21-Deoxycortisol

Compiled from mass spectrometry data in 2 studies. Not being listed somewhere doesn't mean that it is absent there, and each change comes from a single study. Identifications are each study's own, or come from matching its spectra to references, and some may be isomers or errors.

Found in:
- blood plasma (Mus musculus)	1 study
- cortex (Rattus norvegicus)	1 study
- hypothalamus (Rattus norvegicus)	1 study
- gastrocnemius muscle (Rattus norvegicus)	1 study
- heart (Rattus norvegicus)	1 study
- kidney (Rattus norvegicus)	1 study
- spleen (Rattus norvegicus)	1 study
- ovary (Rattus norvegicus)	1 study
- liver (Rattus norvegicus)	1 study
- white adipose tissue (Rattus norvegicus)	1 study